Cavia porcellus Lmod1, leiomodin-1 [XP_003474886.1]

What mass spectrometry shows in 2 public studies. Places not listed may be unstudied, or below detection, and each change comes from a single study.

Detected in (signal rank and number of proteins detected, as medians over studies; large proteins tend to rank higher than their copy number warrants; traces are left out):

• choroid | rank 440 of 6700 (1 study)
• sclera | rank 500 of 6100 (1 study)

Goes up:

• aortic constriction plus isoproterenol heart failure vs sham control — left ventricle free wall of guinea pig hearts — 1.8-fold (n=4)

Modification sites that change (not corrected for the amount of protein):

• S550 phosphorylation (XP_003474886.1): aortic constriction plus isoproterenol heart failure vs sham control — left ventricle free wall of guinea pig hearts — 1.9-fold lower (n=4)
• S85 phosphorylation (XP_003474886.1): aortic constriction plus isoproterenol heart failure vs sham control — left ventricle free wall of guinea pig hearts — 1.5-fold lower (n=4)